**Mus musculus Lgalsl2 – Galectin-like protein 2**

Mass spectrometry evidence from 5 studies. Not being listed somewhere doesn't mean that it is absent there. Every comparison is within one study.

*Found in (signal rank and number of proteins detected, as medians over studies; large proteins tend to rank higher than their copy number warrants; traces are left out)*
- mini-oocytes | rank 1000 of 6000 (1 study)
- MII oocytes | rank 1800 of 5200 (2 studies, 1400 to 2300)
- full-grown oocytes | rank 1800 of 3800 (2 studies, 1300 to 2400)
- late 1-cell embryo | rank 2100 of 5200 (2 studies)
- late 2-cell embryo | rank 3000 of 5200 (2 studies, 2700 to 3200)

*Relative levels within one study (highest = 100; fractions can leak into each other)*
- MII oocytes 100, 4-cell embryo 41, late 1-cell embryo 35, 8-cell embryo 24, down to late 2-cell embryo 14

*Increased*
- postnatal day 10 vs day 5 [oocytes isolated from mouse ovaries]: 2.8× (n=6)

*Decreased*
- postnatal day 15 vs day 10 [oocytes isolated from mouse ovaries]: 2.9× (n=6)